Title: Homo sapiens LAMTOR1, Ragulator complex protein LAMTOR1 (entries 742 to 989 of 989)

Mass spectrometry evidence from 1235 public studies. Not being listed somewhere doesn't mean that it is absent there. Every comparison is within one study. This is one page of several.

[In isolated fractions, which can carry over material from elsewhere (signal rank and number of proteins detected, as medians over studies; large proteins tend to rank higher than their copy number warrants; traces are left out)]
* K562 cells, mitochondria insoluble fraction  no. 180 of 2700 (1 study)
* myoblasts, membranes  no. 210 of 3000 (1 study)
* IMR-90 cells, lysosomes  no. 160 of 1300 (1 study)
* U2OS cells, mitochondrial membranes  no. 270 of 3600 (1 study)
* THP-1 macrophages, lipid droplets  no. 200 of 1600 (1 study)
* foreskin fibroblasts, nucleus  no. 340 of 4500 (1 study)
* A549 cells, early endosomes (Homo sapiens with Influenza A virus)  no. 460 of 7400 (1 study)
* P493-6 cells, membranes  no. 280 of 2700 (1 study)
* engineered vascular tissue, soluble extract  no. 600 of 8100 (1 study)
* HCT116 cells, membranes  no. 430 of 3800 (1 study)
* retinal pigment epithelium, mitochondria-enriched fraction  no. 450 of 4100 (1 study)
* ARPE-19 cells, early endosomes  no. 360 of 2600 (1 study)
* K562 cells, lysosomes  no. 440 of 3700 (1 study)
* HAP1 cells, mitochondria  no. 390 of 2700 (1 study)
* SHEP21N cells, membranes  no. 430 of 3200 (1 study)
* dermal fibroblasts, extracellular matrix  no. 300 of 1400 (1 study)
* seminal plasma, extracellular vesicles  no. 400 of 2200 (1 study)
* OMM2.5 cells, extracellular vesicles  no. 370 of 1600 (1 study)
* HEK293F cells, microsomes  no. 560 of 3500 (1 study)
* K562 cells, mitochondria  no. 530 of 3100 (1 study)
* blood plasma, extracellular vesicles  no. 490 of 2700 (2 studies, 460 to 520)
* NCCIT cells, membranes  no. 590 of 3400 (1 study)
* HEK293T cells, mitochondria  no. 560 of 2800 (2 studies, 410 to 710)
* NCI-H358 tumoroids, extracellular matrix extract  no. 540 of 2500 (1 study)
* PNT2 cells, membranes  no. 610 of 3000 (1 study)
* HEK293 cells, mitochondria  no. 850 of 5600 (4 studies, 670 to 1000)
* Caco-2 cells, membranes  no. 600 of 2600 (1 study)
* ascites, extracellular vesicles  no. 640 of 2900 (1 study)
* MDA-MB-231 cells, membranes  no. 780 of 4300 (1 study)
* SH-SY5Y cells, mitochondria  no. 660 of 3000 (1 study)
* trophectoderm stem cells, nanovesicles  no. 550 of 2100 (1 study)
* RPE1 cells, DNA-protein cross-links  no. 610 of 2200 (1 study)
* vascular smooth muscle cells, extracellular vesicles  no. 820 of 3900 (1 study)
* foreskin fibroblasts, cytoplasm  no. 1000 of 5900 (1 study)
* iPSC-derived astrocytes, extracellular vesicles (Homo sapiens with JC polyomavirus)  no. 840 of 3600 (1 study)
* fibroblasts, organelles  no. 1300 of 6700 (1 study)
* K562 cells, lysosomal insoluble fraction  no. 940 of 3600 (1 study)
* HEK293 cells, nucleoplasm  no. 1000 of 4000 (1 study)
* iPSC-derived astrocytes, extracellular vesicles  no. 980 of 3600 (1 study)
* fibroblasts, organelles (Homo sapiens with Murine respirovirus)  no. 1300 of 6700 (1 study)
* HEK293 cells, Sarkosyl-soluble fraction  no. 970 of 3300 (1 study)
* HEK293T cells, microsomes  no. 1400 of 6400 (1 study)
* HCT116 cells, nucleus  no. 1300 of 4700 (1 study)
* angular gyrus, sarkosyl-insoluble fraction  no. 1600 of 7500 (1 study)
* glioblastoma cells, mitochondria-associated membranes  no. 1600 of 7500 (1 study)
* IMR-90 cells, insoluble fraction  no. 1700 of 7300 (1 study)
* engineered vascular tissue, ECM-enriched extract (guanidine)  no. 1800 of 7800 (1 study)
* IMR-90 cells, soluble fraction  no. 1700 of 7100 (1 study)
* metastatic melanoma tissue, extracellular vesicles  no. 1600 of 6000 (1 study)
* iPSC-derived cardiac fibroblast matrix, decellularized extracellular matrix  no. 1600 of 5700 (1 study)

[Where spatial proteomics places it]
* Golgi apparatus, including endosome and lysosome  HCC827 cells, MCF7 cells, NCI-H322 cells, U251 cells
* lysosome  HEK293 cells, iNeurons, A549 cells
* plasma membrane (UniProt gives lysosome and late endosome membrane)  liver, SGBS adipocytes

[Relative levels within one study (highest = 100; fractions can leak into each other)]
* hCMEC/D3 cells plasma membrane 100, hCMEC/D3 cells crude membranes 70, HBMEC/ciB cells plasma membrane 38, HBMEC/ciB cells crude membranes 32
* Kupffer cells 100, hepatic stellate cells 43, liver sinusoidal endothelial cells 9, hepatocytes 2
* foreskin fibroblasts 100, embryoid bodies 62, embryonic stem cells 58
* HEL92.1.7 cells 100, SET-2 cells 93, Mono-Mac-6 cells 90, SKM-1 cells 82, down to RS4;11 cells 37
* foreskin fibroblasts 100, 2102Ep cells 56, embryonic stem cells 37
* NUGC cells 100, MKN cells 71, HFE cells 45
* SNU-387 cells 100, HLE cells 69, SNU-182 cells 51, PH5CH hepatocytes 48, down to HepG2 cells 22
* K562 cells 100, NCI-H1975 cells 83, MCF7 cells 81, SK-MEL-147 cells 76, down to NCI-H2030 cells 50
* SW1990 cells 100, AsPC-1 cells 64, PANC-1 cells 63, HPAC cells 52, down to MIA PaCa-2 cells 37
* SNU-387 cells 100, HLE cells 68, SNU-182 cells 51, PH5CH cells 48, down to HepG2 cells 21
* GIN8 cells 100, astrocytes 78, GIN28 cells 23, GIN31 cells 22
* GIN31 cells membranes 100, GIN8 cells membranes 77, astrocytes membranes 56, GIN28 cells membranes 44
* fractions of HEK293T cells: microsomes 100, REEP5-positive ER membrane vesicles 72, whole 42
* fractions of HEK293T cells: SEC61b-positive ER membrane vesicles 100, microsomes 66, whole 37
* fractions of MDA-MB-231 cells: small extracellular vesicles 100, blebbisomes 30, large extracellular vesicles 28, motile vesicles 17

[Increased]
* human A549 lung carcinoma cells (lysate); actinomycin D + nutlin-3a vs untreated: 1.9× (n=3)
* chromatin fraction of human BLaER1 cells; 24 h after induction vs uninduced, both DMSO vehicle: 1.8× (n=3)
* human bone marrow reticulocytes vs human circulating reticulocytes isolated from peripheral blood; bone marrow (immature) reticulocytes vs circulating reticulocytes: 4.5× (n=4)
* engineered cardiac microtissues from human embryonic stem cell-derived cardiomyocytes and fibroblasts; hESC-macrophage engraftment vs no macrophages, day 3: 1.8× (n=7)
* engineered cardiac microtissues from human embryonic stem cell-derived cardiomyocytes and fibroblasts; hESC-macrophage engraftment vs no macrophages, day 14: 1.5× (n=9)
* primary human coronary artery endothelial cells cultured for 7 days; 1% O2 vs 20% O2 for 7 days: 1.6× (n=5)
* cultured human cells (FamB set); Torin plus ATR inhibitor vs Torin alone: 1.3× (n=4)
* normal human dermal fibroblasts cultured in vitro; conversion into adipocyte-like cells vs non-converted fibroblasts: 1.7× (n=6)
* human neocortex-derived neuroepithelial stem cell cultures; 120 days of differentiation vs undifferentiated stem cells: 2× (n=2)
* human EW-7 Ewing sarcoma cells with doxycycline-inducible EWSR1-FLI1 shRNA; doxycycline-induced EWSR1-FLI1 knockdown vs untreated: 2× (n=3)
* human HAP1 cells; IFNα2a vs untreated, in USP18 knockout: 1.5× (n=3)
* human HCC827 lung adenocarcinoma cells; gefitinib-resistant HCC827/GR vs parental HCC827: 1.7× (n=3)
* extracellular vesicles from human HEK-293T cells; TSPAN3 overexpression vs CD63 overexpression: 3.8× (n=3)
* human HEK293T cells; cPDS vs untreated: 1.6× (n=5)
* human HEK293T cells; MG132 vs DMSO in cysteine-free medium: 1.7× (n=4)
* CD34-positive hematopoietic stem cells from mobilized peripheral blood of healthy donors, expanded in vitro; 14 days on 3D PDMS scaffolds vs day 0: 1.5× (n=4)
* human hTERT RPE-1 retinal pigment epithelial cells; ionizing radiation-induced senescence vs proliferating cells: 1.9× (n=4)
* human imBMEP-A immortalized bone marrow erythroid progenitor cells; day 7 vs day 0 of differentiation: 3.3× (n=8)
* NP-40-insoluble fraction of human IMR90 lung fibroblasts; replicative senescent vs proliferative: 1.8× (n=4)
* proliferative early-passage human IMR90 lung fibroblasts; Inflachromene (5 days) vs untreated: 2.5× (n=3)
* induced hepatocytes differentiated from human iPSCs in culture vs human induced pluripotent stem cells; induced hepatocytes vs iPSCs, both control: 1.5× (n=5)
* H9 human embryonic stem cells differentiating into induced neurons by NGN2 induction; day 4 vs day 0 of neuronal differentiation: 1.4× (n=2)
* H9 human embryonic stem cells differentiating into induced neurons by NGN2 induction; day 8 vs day 0 of neuronal differentiation: 1.4× (n=2)
* H9 human embryonic stem cells differentiating into induced neurons by NGN2 induction; day 10 vs day 0 of neuronal differentiation: 1.5× (n=2)
* H9 human embryonic stem cells differentiating into induced neurons by NGN2 induction; day 12 vs day 0 of neuronal differentiation: 1.3× (n=2)
* human induced pluripotent stem cells differentiated into keratinocytes in culture; day 17 of differentiation vs day 0: 2× (n=5)
* human Ff-I01 iPSCs differentiated into hepatocyte-like cells in 2D culture; day 4 of differentiation vs day 0 iPSCs: 1.4× (n=2)
* human Ff-I01 iPSCs differentiated into hepatocyte-like cells in 2D culture; day 7 of differentiation vs day 0 iPSCs: 2.3× (n=3)
* human Ff-I01 iPSCs differentiated into hepatocyte-like cells in 2D culture; day 9 of differentiation vs day 0 iPSCs: 2× (n=3)
* human Ff-I01 iPSCs differentiated into hepatocyte-like cells in 2D culture; day 11 of differentiation vs day 0 iPSCs: 2.1× (n=3); this study has 3 more such comparisons
* human K562 cells with SNORD127 gene inactivated; PMA vs untreated, in SNORD127-inactivated cells: 1.7× (n=3)
* lysosomes isolated by Lyso-IP from human K562 CRISPRi cells (total lysosomal extract); MYLIP knockdown vs non-targeting control: 1.6× (n=3)
* adjacent non-tumour kidney tissue from patients with chromophobe renal cell carcinoma; chromophobe renal cell carcinoma tumour vs adjacent healthy kidney tissue: 2.3× (n=10)
* immortalized human KM155C25 skeletal muscle satellite cells; differentiation day 3 (72 h) vs proliferating myoblasts (day -1): 1.4× (n=3)
* immortalized human KM155C25 skeletal muscle satellite cells; differentiation day 4 (96 h) vs proliferating myoblasts (day -1): 1.5× (n=3)
* human MCF10A cells; TGF-β1 (10 days) vs untreated: 1.4× (n=2)
* human MDA-MB-231 breast cancer cells; palbociclib (7 days) vs DMSO, in serum-containing medium: 1.6× (n=2)
* human MDA-MB-231 breast cancer cells; palbociclib (7 days) vs DMSO, serum-free medium for the last 24 h: 1.7× (n=3)
* WHO grade I meningioma tumour tissue from patients; formalin-fixed paraffin-embedded vs fresh frozen preservation: 2.1× (n=8)
* primary human myotubes differentiated in culture from skeletal muscle myoblasts in serum-free medium; day 10 vs day 1 of differentiation, with IGF1: 1.9× (n=4)
* neural progenitor cells differentiated from human induced pluripotent stem cells vs human induced pluripotent stem cells; neural progenitor cells vs pluripotent stem cells: 2.3× (n=6)
* human PANC-1 pancreatic cancer cells; RMC-7977 (168 h) vs DMSO: 1.6× (n=3)
* formalin-fixed paraffin-embedded pancreas tissue from people; pancreatic ductal adenocarcinoma vs normal: 1.8× (n=9)
* human ReNcell neural stem cells differentiated into neurons; day 18 vs day 0 of neuronal induction, 2D culture: 1.6× (n=2)
* in vitro differentiated human SGBS adipocytes; 10 µM TBBPA vs DMSO (8 days): 2.5× (n=4)
* in vitro differentiated human SGBS adipocytes; 10 µM TCBPA vs DMSO (8 days): 1.9× (n=4)
* human SH-SY5Y neuroblastoma cells; differentiated vs undifferentiated, wild type: 1.5× (n=3)
* human SH-SY5Y neuroblastoma cells; differentiation for 10 days vs undifferentiated, wild type: 2.3× (n=3)
* full-thickness skin biopsies from leg wounds of healthy older adults; 2 days after wounding vs 1 day after wounding: 1.4× (n=14)
* culture supernatant of human THP-1 cells; TNF plus cycloheximide (24 h) vs before treatment: 1.6× (n=4)
* PMA-differentiated human THP-1 macrophages vs human THP-1 cells; PMA-differentiated M0 macrophages vs undifferentiated THP-1 monocytes: 2.5× (n=3)
* small extracellular vesicles from human triple-negative breast cancer cells; chloroquine vs untreated: 1.4× (n=3)

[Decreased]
* 10-week cortical organoids differentiated from human induced pluripotent stem cells vs human induced pluripotent stem cells (UCLiOO017-A-1 line); cortical organoids (IDMA medium) vs undifferentiated iPSCs: 1.5× (n=3)
* human neocortex-derived neuroepithelial stem cell cultures; 60 days of differentiation vs undifferentiated stem cells: 2.6× (n=3)
* primary normal human epidermal keratinocytes (NHEK) expanded in culture; UVA irradiation (7 days) vs unirradiated: quantified only in control 7 d (n=3)
* extracellular vesicles from human HEK-293T cells; TSPAN2 overexpression vs CD63 overexpression: 6× (n=3)
* lysosomes purified from human HEK293T cells; LYSET knockout vs wild type: 2× (n=3)
* immature hepatocytes (day 16 of differentiation) derived from human embryonic stem cells; HNF4A DNA-binding domain deletion vs wild type, at day 16: 1.5× (n=4)
* human HT-29 colorectal adenocarcinoma cells; 25 µM mitragynine (24 h) vs DMSO vehicle: 1.7× (n=5)
* human hiPSC-derived Ngn2-induced neurons vs human hiPSCs; Ngn2-induced neurons (18 days) vs hiPSCs: 1.9× (n=2)
* human induced pluripotent stem cells 201B7 vs human dermal fibroblasts HDF1388 in culture; iPSC 201B7 vs parental dermal fibroblasts: 2.6× (n=3)
* human iPSC-derived cardiomyocytes; day 60 vs day 5 of maturation, wild type: 5× (n=3)
* human iPSC-derived cardiomyocytes; day 60 vs day 5 of maturation, cTnC D65A mutant: 3× (n=3)
* kidney organoids differentiated from human induced pluripotent stem cells; day 34 vs day 22 of differentiation: 1.5× (n=3)
* human MCF7 breast cancer cells; miR-200c knockout vs wild type, both treated with 5 µM doxorubicin for 6 h: 1.8× (n=3)
* human MCF-7 breast cancer cells; 3T3-L1A-derived extracellular vesicles (2 µg/ml, 48 h) vs untreated: 2× (n=9)
* human MDA-MB-231 breast cancer cells; Melbourne Medium vs conventional DMEM, both in 2D culture: 1.6× (n=4)
* membrane proteins enriched by Triton X-114 phase separation from human P493-6 cells; 100 nM IMP1088 for 18 h vs DMSO: 1.6× (n=4)
* human induced pluripotent stem cell-derived retinal pigment epithelium monolayers; 48 h after enzymatic dissociation vs undissociated monolayer: 1.3× (n=3)
* membrane protein fraction (Triton X-114 detergent phase) of human SHEP21N neuroblastoma cells; 50 nM IMP1088 for 18 h vs DMSO: 2× (n=3)
* human U-2 OS osteosarcoma cells; CPSF6 knockdown vs non-silencing control, both at 37 °C: 1.8× (n=4)
* human U-2 OS osteosarcoma cells; CPSF6 knockdown vs non-silencing control, both at 39 °C: 1.7× (n=4)

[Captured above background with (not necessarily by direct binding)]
* PhastID proximity-labeling streptavidin pull-downs from human A549 cells; wild-type KRAS PhastID pull-down vs no-bait control: 27× (n=3)
* PhastID proximity-labeling streptavidin pull-downs from human A549 cells; KRAS G12C PhastID pull-down vs no-bait control: 14× (n=3)
* PhastID proximity-labeling streptavidin pull-downs from human A549 cells; KRAS G12D PhastID pull-down vs no-bait control: 17× (n=3)
* PhastID proximity-labeling streptavidin pull-downs from human A549 cells; KRAS G12V PhastID pull-down vs no-bait control: 9.6× (n=3)
* anti-HA Lyso-IP from human ARPE19 cells; TMEM192-HA Lyso-IP of wild type cells vs cells without HA tag: 5.6× (n=4)
* anti-HA pull-downs from human glioblastoma cells; CD47 pull-down vs control vector: quantified only in CD47 full length (n=3)
* lysosome immunoprecipitates (LysoIP, HA-tagged) from patient-derived glioblastoma stem-like cells vs FLAG-tag control immunoprecipitates from patient-derived glioblastoma stem-like cells; HA lysosome IP vs FLAG control IP, both DMSO-treated: quantified only in HA DMSO (n=4)
* lysosome immunoprecipitates (LysoIP, HA-tagged) from patient-derived glioblastoma stem-like cells vs FLAG-tag control immunoprecipitates from patient-derived glioblastoma stem-like cells; HA lysosome IP vs FLAG control IP, both mepazine-treated: quantified only in HA mepazine (n=4)
* streptavidin pull-downs of biotinylated proteins from human T-REx Flp-In HEK293 cells expressing Flag-miniTurbo; miniTurbo-NEDD4-1 proximity labeling vs miniTurbo alone: quantified only in NEDD4-1 bait (n=2)
* anti-FLAG pull-downs from human HEK293 cells; FLAG-ACAD11 pull-down vs empty vector control pull-down: 2.5× (n=5)
* anti-HA pull-downs from human HEK293 cells; wild-type HA-N-MYC pull-down vs control pull-down: 2.5× (n=2)
* streptavidin pull-downs of biotinylated proteins from human HEK293 cells; APEX2-CFTR WT pull-down vs non-transfected cells: quantified only in APEX2-CFTR WT (n=3)
* streptavidin pull-downs of biotinylated proteins from human HEK293 cells; TurboID-CFTR WT pull-down vs non-transfected cells: quantified only in TurboID-CFTR WT (n=4)
* streptavidin pull-downs of APEX2-biotinylated proteins from human HEK293 Flp-In cells; DOR-APEX2 pull-down vs cytoplasmic GFP-APEX2 pull-down, both with non-targeting siRNA: 3.3× (n=3)
* streptavidin pull-downs of biotinylated proteins from human Flp-In T-REx 293 cells expressing TurboID fusions; TurboID-TMEM192 vs cytosolic TurboID-NES, both after starvation and replenishment: 25× (n=3)
* lysosome immunoprecipitations from human 293T cells expressing tagged TMEM192; TMEM192-3xHA vs TMEM192-2xFLAG IP, in TECPR2 mutant cells: 72× (n=4)
* click chemistry streptavidin pull-downs (hydroxylamine eluted) from human HEK293T cells; alk-16 labelling vs DMSO, both hydroxylamine eluted: quantified only in alk-16 (n=3)
* streptavidin pull-downs of APEX2-biotinylated proteins from human HEK293T cells; endosome APEX2 (2xFYVE) vs cytosolic APEX2 (NES): 3.9× (n=3)
* streptavidin pull-downs of APEX2-biotinylated proteins from human HEK293T cells; lysosomal APEX2 (LAMP1) vs cytosolic APEX2 (NES): 44× (n=3)
* streptavidin pull-downs of APEX2-biotinylated proteins from human HEK293T cells; late endosome/lysosome APEX2 (LAMTOR1) vs cytosolic APEX2 (NES): 200× (n=3)
* anti-HA pull-downs from FBXO31-knockout human HEK293T cells expressing HA-FBXO31(ΔF-box, D334N) vs FBXO31-knockout human HEK293T cells without HA-tagged bait, anti-HA pull-downs; HA-FBXO31(ΔF-box, D334N) pull-down vs no-bait control, untreated cells: 6.1× (n=3)
* streptavidin pull-downs of biotinylated proteins from human Jurkat T cells; Kv1.3-TurboID fusion pull-down vs non-TurboID control pull-down: quantified only in Kv1.3-TurboID (n=3)
* streptavidin pull-downs of miniTurbo proximity labelling in human KBM7 cells; BLK-miniTurbo pull-down vs GFP-miniTurbo, both DMSO: 2.3× (n=3)
* anti-galectin-9 immunoprecipitates from human monocyte-derived dendritic cells vs anti-IgG isotype control immunoprecipitates from human monocyte-derived dendritic cells; galectin-9 IP vs isotype IgG IP: quantified only in Gal9 IP (n=3)
* probe-labelled, click-enriched proteins from human PANC-1 cells overexpressing ZDHHC15; ZDHHC15(Y184G) vs wild-type ZDHHC15, both labelled with 20-cPr probe: 2.3× (n=4)
* probe-labelled, click-enriched proteins from human PANC-1 cells overexpressing ZDHHC20; ZDHHC20(Y181G) vs wild-type ZDHHC20, both labelled with 18-Bz probe: 2.6× (n=4)
* primary high-grade serous ovarian cancer cells derived from patient ascites and cultured ex vivo; 3D spheres enriched for cancer stem cells vs adherent 2D culture: 1.8× (n=10)
* GFP-Trap pull-downs from transfected human RPE-1 cells; LAMTOR1-GFP pull-down vs GFP alone, in USP32 wild-type cells: 2600× (n=3)
* streptavidin pull-downs from VPS37A knockout human U-2 OS cells expressing FLAG-APEX2, starved for 90 min; APEX2-LC3B pull-down vs APEX2 alone: 16× (n=3)
* anti-Cav-1 pull-downs from human XG-21 myeloma cells vs anti-IgG isotype control pull-downs from human XG-21 myeloma cells; Cav-1 pull-down vs IgG isotype control pull-down: 15× (n=5)

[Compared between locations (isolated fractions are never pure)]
* Homo sapiens; embryonal carcinoma cells vs foreskin fibroblasts: 1.7× lower (n=3)
* Homo sapiens A549 cells; late vs early endosomes, infected without amphotericin B: 6.9× higher (n=3)
* archival FFPE triple-negative breast cancer tissue, laser-microdissected cellular neighborhoods; immune-enriched vs tumor-enriched cellular neighborhood: 1.6× higher (n=4)
* Homo sapiens cardiac progenitor cells extracellular vesicles; P2 subpopulation vs unfractionated bulk sEVs: 2.2× higher (n=4)
* small extracellular vesicles from human cardiac progenitor cell cultures, SEC-separated; P1 vs P2 subpopulation: 1.7× lower (n=4)
* cortical brain tissue of healthy adult humans; isolated cerebral vessels vs bulk cortical tissue: 6.3× higher (n=4)
* Homo sapiens cultured cells; nucleus vs cytoplasm in mock-infected cells: 3.2× higher (n=4)
* Homo sapiens; embryonic stem cells vs foreskin fibroblasts: 2.6× lower (n=3)
* Homo sapiens; fibroblasts vs embryonic stem cells: 1.9× higher (n=3)
* laser-capture microdissected formalin-fixed lung tissue from humans; fibroblastic foci vs IPF alveoli: 2.7× higher (n=12)
* Homo sapiens; foreskin fibroblasts vs H9 embryonic stem cells: 1.7× higher (n=3)
* Homo sapiens; foreskin fibroblasts vs HS980 embryonic stem cells: 1.4× higher (n=3)
* Homo sapiens foreskin fibroblasts; nuclear vs cytoplasmic fraction, mock-infected: 4.2× higher (n=3)
* Homo sapiens plasma membrane; HBMEC/ciB vs hCMEC/D3 plasma membrane: 2.6× lower (n=3)
* human HEK293T cells expressing cleavable epitope-tagged REEP5; microsomes vs cell lysate: 2.2× higher (n=3)
* human HEK293T cells expressing cleavable epitope-tagged SEC61b; microsomes vs cell lysate: 1.7× higher (n=3)
* Homo sapiens; hepatic stellate cells vs hepatocytes: 25× higher (n=3)
* Homo sapiens; HepG2 cells vs PH5CH hepatocytes: 2.2× lower (n=3)
* Homo sapiens iPSC-derived cortical neurons; neurites vs somata, wild-type ZNF804A: 1.7× lower (n=5)
* Homo sapiens; liver sinusoidal endothelial cells vs hepatocytes: 5.1× higher (n=3)
* Homo sapiens; MCF-7 vs HEK293 cells: 2.4× higher (n=3)
* extracellular vesicles from human MDA-MB-231 breast cancer cells; MoVes vs small EVs: 5.6× lower (n=3)
* Homo sapiens; monocytes vs CD8+ T cells: 3.8× higher (n=4)
* Homo sapiens; hSYN1::dTomato+ neurons vs SOX2::EGFP+ progenitors at day 40: 1.4× higher (n=3)
* Homo sapiens; hSYN1::dTomato+ neurons vs SOX2::EGFP+ progenitors at day 90: 1.4× higher (n=3)
* Homo sapiens; hSYN1::dTomato+ neurons vs SOX2::EGFP+ progenitors at day 120: 1.4× higher (n=3)
* Homo sapiens; PC3 vs 22RV1 cells, both vehicle controls in full medium: 3.4× lower (n=2)
* Homo sapiens; SCC-25 cells vs HSC-6 cells: 4.3× higher (n=3)
* Homo sapiens; skull vs vertebra: 1.6× lower (n=15)

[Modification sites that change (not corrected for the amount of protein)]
* S121 phosphorylation (Q6IAA8): human ML-1 cells; 10% serum (10 min) vs untreated: 5.6× lower (n=4)
* S141 phosphorylation (Q6IAA8): human cardiac myocytes (HCM) in culture; 10% serum (10 min) vs untreated: 1.8× higher (n=4)
* S141 phosphorylation (Q6IAA8): human HaCaT cells; 10% serum (10 min) vs untreated: 1.8× higher (n=4)
* S141 phosphorylation (Q6IAA8): human RPE-1 retinal pigment epithelial cells; DYRK1A(WT)-SFB overexpression vs parental: 2.4× higher (n=4)
* S141 phosphorylation (Q6IAA8): human RPE-1 retinal pigment epithelial cells; kinase-dead DYRK1A(K188R)-SFB vs wild-type DYRK1A-SFB overexpression: 2.3× lower (n=4)
* S26 phosphorylation (Q6IAA8): human retinal pigment epithelial cells; okadaic acid vs untreated: 1.5× lower (n=3)
* S26 phosphorylation (Q6IAA8): human SW837 colorectal cancer cells; MRTX1257 (72 h) vs DMSO: 1.4× lower (n=4)
* S27 phosphorylation (Q6IAA8): human BE(2)-C MYCN-amplified neuroblastoma cells; vincristine vs untreated: 2.4× higher (n=3)
* S27 phosphorylation (Q6IAA8): human NCI-H358 lung cancer cells; MRTX1257 (24 h) vs DMSO: 1.4× lower (n=4)
* S27 phosphorylation (Q6IAA8): human HCT116 cells; Salmonella infection (2 h) vs uninfected: 2.1× lower (n=3)
* S27 phosphorylation (Q6IAA8): human HCT116 cells; Salmonella infection for 2 h vs 30 min: 2.2× lower (n=3)
* S27 phosphorylation (Q6IAA8): human Jurkat T cells; activation for 6 h vs unstimulated: 1.9× higher (n=3)
* S27 phosphorylation (Q6IAA8): human Jurkat T cells; activation for 18 h vs unstimulated: 1.8× higher (n=3)
* S27 phosphorylation (Q6IAA8): human MIA PaCa-2 pancreatic cancer cells; MRTX1257 (24 h) vs DMSO: 1.5× lower (n=4)
* S27 phosphorylation (Q6IAA8): human OE19 oesophageal adenocarcinoma cells; lapatinib (24 h) vs DMSO: 1.6× higher (n=3)
* S27 phosphorylation (Q6IAA8): human OVCAR5 ovarian cancer cells; cisplatin for 24 h vs untreated, V5 control cells: 2.4× lower (n=4)
* S27 phosphorylation (Q6IAA8): human OVCAR5 ovarian cancer cells; cisplatin for 24 h vs untreated, V5-CT45 cells: 2.8× lower (n=4)
* S27 phosphorylation (Q6IAA8): human skin-derived mast cells cultured from skin; SCF (30 min) vs untreated: 2× higher (n=3)
* S27 phosphorylation (Q6IAA8): human skin-derived mast cells cultured from foreskin tissue; SCF (30 min) vs untreated: 2× higher (n=3)
* S27 phosphorylation (Q6IAA8): human pluripotent stem cells differentiating into cerebral organoids; 4 days vs 0 min of differentiation: 2.3× lower (n=4)
* S27 phosphorylation (Q6IAA8): human pluripotent stem cells differentiating into cerebral organoids; 8 days vs 0 min of differentiation: 1.9× lower (n=4)
* S27 phosphorylation (Q6IAA8): human SW837 colorectal cancer cells; MRTX1257 (24 h) vs DMSO: 1.9× lower (n=4)
* S27 phosphorylation (Q6IAA8): human U251 glioblastoma cells; 10 µM ALGERNON (72 h) vs untreated: 1.9× higher (n=4)
* S42 phosphorylation (Q6IAA8): human A549 cells; HBSS starvation (1 h) vs fed DMEM: 2.1× lower (n=6)
* S42 phosphorylation (Q6IAA8): human BL-2 Burkitt lymphoma cells; 30 min anti-IgM stimulation vs unstimulated, both with DMSO solvent: 1.6× higher (n=2)
* S42 phosphorylation (Q6IAA8): washed blood platelets from healthy adult volunteers; CRP-XL (10 µg/ml, 5 min) vs resting: 1.4× higher (n=5)
* S42 phosphorylation (Q6IAA8): human PANC-1 pancreatic carcinoma cells; vvDD-IL2 vaccinia virus infection vs mock: 1.7× higher (n=4)
* S45 phosphorylation (Q6IAA8): human cardiac myocytes (HCM) in culture; 10% serum (10 min) vs untreated: 21× higher (n=4)
* S56 phosphorylation (Q6IAA8): FACS-sorted erythroid cells from in vitro differentiation of human CD34+ hematopoietic stem and progenitor cells; orthochromatic stage vs polychromatophilic stage: 2.4× higher (n=4)
* S56 phosphorylation (Q6IAA8): human HCT116 cells; Salmonella infection (2 h) vs uninfected: 1.5× higher (n=3)
* S56 phosphorylation (Q6IAA8): human HCT116 cells; Salmonella infection for 2 h vs 30 min: 1.6× higher (n=3)
* S56 phosphorylation (Q6IAA8): human RPE-1 retinal pigment epithelial cells; DYRK1A(WT)-SFB overexpression vs parental: 2.4× higher (n=4)
* S56 phosphorylation (Q6IAA8): human RPE-1 retinal pigment epithelial cells; kinase-dead DYRK1A(K188R)-SFB vs wild-type DYRK1A-SFB overexpression: 3× lower (n=4)
* S56 phosphorylation (Q6IAA8): human pluripotent stem cells differentiating into cerebral organoids; 4 days vs 0 min of differentiation: 2.2× lower (n=4)
* S56 phosphorylation (Q6IAA8): human pluripotent stem cells differentiating into cerebral organoids; 8 days vs 0 min of differentiation: 1.5× lower (n=4)
* S63 phosphorylation (Q6IAA8): washed blood platelets from healthy adult volunteers; CRP-XL (10 µg/ml, 5 min) vs resting: 1.9× higher (n=5)
* S63 phosphorylation (Q6IAA8): human DLD-1 cells; 10% serum (10 min) vs untreated: 1.9× higher (n=4)
* S97 phosphorylation (Q6IAA8): human PANC-1 pancreatic carcinoma cells; vvDD-IL2 vaccinia virus infection vs mock: 1.8× lower (n=4)
* S97 phosphorylation (Q6IAA8): human PC-3 prostate cancer cells, serum-starved overnight; clustered ephrin-A1-Fc (20 min) vs Fc control: 2.1× lower (n=4)
* S98 phosphorylation (Q6IAA8): human HaCaT cells; 10% serum (10 min) vs untreated: 1.8× higher (n=4)
* S98 phosphorylation (Q6IAA8): human OE19 oesophageal adenocarcinoma cells; lapatinib (24 h) vs DMSO: 2.6× lower (n=3)
* S98 phosphorylation (Q6IAA8): human SW-480 colorectal adenocarcinoma cells; LB-100 (4 µM, 12 h) vs untreated: 1.9× lower (n=4)
* Y138 phosphorylation (Q6IAA8): human SW620 colon cancer cells transduced with retroviral vectors; Src expression vs mock: 27× higher (n=2)
* Y40 phosphorylation (Q6IAA8): human BL-2 Burkitt lymphoma cells; 30 min anti-IgM stimulation vs unstimulated, both with DMSO solvent: 1.6× higher (n=2)
* Y40 tyrosine phosphorylation (Q6IAA8): human HBL1 B-cell lymphoma cells; CSK inhibitor (15 min) vs DMSO: 1.6× higher (n=3)
* Y40 phosphotyrosine (Q6IAA8): human TMD8 lymphoma cells expressing BTK; BTK L528W vs wild-type BTK, both DMSO-treated: 1.5× higher (n=2)
* Y40 tyrosine phosphorylation (Q6IAA8): human TMD8 B-cell lymphoma cells expressing analog-sensitive CSK-T266G; 3-IB-PP1 (15 min) vs DMSO: 1.6× higher (n=2)
* Y40 tyrosine phosphorylation (Q6IAA8): human TMD8 B-cell lymphoma cells; CSK inhibitor (120 min) vs DMSO: 2.5× lower (n=3)
* Y81 phosphorylation (Q6IAA8): human SW620 colorectal carcinoma cells; regorafenib, selumetinib, vemurafenib and GDC-0994 combination vs vehicle: 1.7× higher (n=2)